**Os12g0630200 – Os12g0630200 protein, Oryza sativa**

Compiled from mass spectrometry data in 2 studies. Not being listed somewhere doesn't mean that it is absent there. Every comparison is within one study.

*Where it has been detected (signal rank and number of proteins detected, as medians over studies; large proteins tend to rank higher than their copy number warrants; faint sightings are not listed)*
- seedling; rank 500 of 4200 (1 study)
- seed; rank 1900 of 6000 (1 study)

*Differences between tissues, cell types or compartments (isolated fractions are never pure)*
- seed vs leaf, in Oryza sativa: 1.8x lower (n=3)